Pseudomonas aeruginosa PA14_49070, CoA transferase

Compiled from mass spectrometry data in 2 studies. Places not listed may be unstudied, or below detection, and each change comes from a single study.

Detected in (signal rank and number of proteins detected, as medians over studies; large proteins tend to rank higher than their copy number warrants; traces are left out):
pellicle biofilm; rank 600 of 1800 (1 study)
cultured cells; rank 2700 of 4400 (1 study)

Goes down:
Pseudomonas aeruginosa UCBPP-PA14 cells in MOPS minimal medium | nutrient-replete growth vs 48 h nitrogen starvation | 1.9x (n=4)